RPL13B – Large ribosomal subunit protein eL13B, Saccharomyces cerevisiae

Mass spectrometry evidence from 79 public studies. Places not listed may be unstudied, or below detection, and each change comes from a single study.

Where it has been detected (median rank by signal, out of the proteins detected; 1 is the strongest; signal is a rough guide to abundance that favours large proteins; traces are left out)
cultured cells [rank 77 of 2600 (69 studies, middle half 51 to 180)]
yeast bread (Triticum aestivum with Saccharomyces cerevisiae) [rank 240 of 1400 (1 study)]

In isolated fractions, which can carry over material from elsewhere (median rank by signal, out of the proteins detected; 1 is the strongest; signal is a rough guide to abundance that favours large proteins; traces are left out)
cultured cells, 78,000 g pellet [rank 3 of 2800 (1 study)]
cultured cells, 24,000 g pellet [rank 4 of 3400 (1 study)]
cultured cells, 12,000 g pellet [rank 8 of 3600 (1 study)]
cultured cells, 1,000 g pellet [rank 12 of 3900 (1 study)]
cultured cells, 6,000 g pellet [rank 16 of 4000 (1 study)]
cultured cells, cytosol [rank 15 of 2600 (1 study)]
cultured cells, 3,000 g pellet [rank 20 of 3900 (1 study)]
cultured cells, nucleus [rank 22 of 3400 (1 study)]
cultured cells, insoluble fraction [rank 27 of 2800 (1 study)]
cultured cells, pellet fraction (high molecular weight complexes) [rank 16 of 830 (1 study)]
cultured cells, size-exclusion fraction 6 (high molecular weight) [rank 14 of 580 (1 study)]
cultured cells, soluble fraction [rank 32 of 2200 (2 studies, 20 to 45)]
cultured cells, size-exclusion fraction 5 (high molecular weight) [rank 19 of 610 (1 study)]
cultured cells, ribosomes [rank 68 of 1900 (1 study)]
cultured cells, monosome fraction F1 [rank 80 of 1000 (1 study)]
cultured cells, polysome fraction F3 [rank 76 of 840 (1 study)]
cultured cells, polysome fraction F4 [rank 80 of 810 (1 study)]
cultured cells, heavy polysome fraction F5 [rank 74 of 680 (1 study)]
cultured cells, polysome fraction F2 (disomes) [rank 89 of 920 (1 study)]
cultured cells, vacuolar membrane [rank 340 of 2600 (1 study)]
cultured cells, chromatin [rank 580 of 4600 (1 study)]

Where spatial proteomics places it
ribosome [yeast cells]

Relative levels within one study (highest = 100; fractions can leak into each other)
fractions of cultured cells: 100 kDa filter retentate 100, 50 kDa filter retentate 4, 30 kDa filter retentate 3
fractions of cultured cells: 78,000 g pellet 100, 24,000 g pellet 37, cytosol 29, 12,000 g pellet 22, down to 6,000 g pellet 15

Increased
sucrose gradient fractions of formaldehyde-crosslinked cytoplasmic extracts from Saccharomyces cerevisiae BY4741 cells; 0.45 mM H2O2 (15 min) vs untreated, monosome fraction: 3.6× (n=4)
sucrose gradient fractions of formaldehyde-crosslinked cytoplasmic extracts from Saccharomyces cerevisiae BY4741 cells; 10 mM 3-AT (15 min) vs untreated, monosome fraction: 4.9× (n=4)

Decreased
wild-type Saccharomyces cerevisiae cells grown in SCD medium; tunicamycin (4 h) vs untreated: 1.9× (n=4)
wild-type Saccharomyces cerevisiae cells grown in SCD medium; tunicamycin (4 h) vs untreated, in rpn4 deletion cells: 1.6× (n=4)
Saccharomyces cerevisiae chemostat cultures at dilution rate 0.2 per hour; nitrogen limitation (C/N 30) vs carbon limitation: 1.4× (n=2)
Saccharomyces cerevisiae chemostat cultures at dilution rate 0.2 per hour; nitrogen limitation (C/N 50) vs carbon limitation: 1.7× (n=2)
chromatin fraction of alpha-factor G1-arrested Saccharomyces cerevisiae cells; Zeocin vs untreated, in wild-type cells: 1.7× (n=3)
Saccharomyces cerevisiae cells; 42 °C for 60 min vs 25 °C, Hsf1-depleted Msn2/4-deleted cells: 2.7× (n=3)
Saccharomyces cerevisiae cells; Hsf1 depletion with Msn2/Msn4 deletion vs wild type, at 37 °C for 60 min: 1.6× (n=3)
diploid SK1 budding yeast cells; 10 h vs 0 h in sporulation medium: 1.6× (n=3)
whole-cell homogenate of Saccharomyces cerevisiae (strain SSY122) cells grown in SCD medium; 8 mM DTT (2 h) vs untreated: 1.9× (n=3)
Saccharomyces cerevisiae cells; ethanol vs glucose as carbon source, wild type: 2.2× (n=4)

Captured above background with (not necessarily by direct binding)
anti-myc immunoprecipitates from Saccharomyces cerevisiae cells; Nhp2-myc pull-down vs control pull-down: 3.8× (n=3)